Zea mays PSAH (Photosystem I reaction center subunit VI, chloroplastic) [O65101]

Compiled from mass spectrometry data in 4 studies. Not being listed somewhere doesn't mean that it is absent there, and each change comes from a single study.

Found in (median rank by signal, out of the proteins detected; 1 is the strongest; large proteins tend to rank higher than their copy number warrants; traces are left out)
- leaf (Zea mays with Bipolaris maydis) [rank 20 of 680 (1 study)]
- leaf [rank 420 of 1400 (2 studies, 110 to 720)]

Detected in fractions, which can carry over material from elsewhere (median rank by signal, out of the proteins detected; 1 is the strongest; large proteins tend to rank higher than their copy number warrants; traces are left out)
- leaf, depleted of abundant proteins [rank 480 of 2100 (1 study)]

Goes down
- leaves of popcorn maize seedlings of the osmotic-sensitive inbred line 1877-3 | PEG osmotic stress vs control in sensitive line | 5.3-fold (n=3)